Proteasome assembly chaperone 4 (PSMG4) in Bos taurus

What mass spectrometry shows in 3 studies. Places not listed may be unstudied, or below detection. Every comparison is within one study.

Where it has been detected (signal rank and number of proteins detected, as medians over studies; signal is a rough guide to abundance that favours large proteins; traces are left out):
- rumen epithelium	#2100 of 3000 (1 study)
- granulosa cells	#2700 of 4100 (1 study)

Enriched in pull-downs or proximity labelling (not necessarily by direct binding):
- MCP21 (anti-alpha2) pull-down vs OX8 control antibody pull-down, in immunoprecipitates from bovine testis: 250× (n=4)
- anti-alpha4s pull-down vs OX8 control antibody pull-down, in immunoprecipitates from bovine testis: 88× (n=4)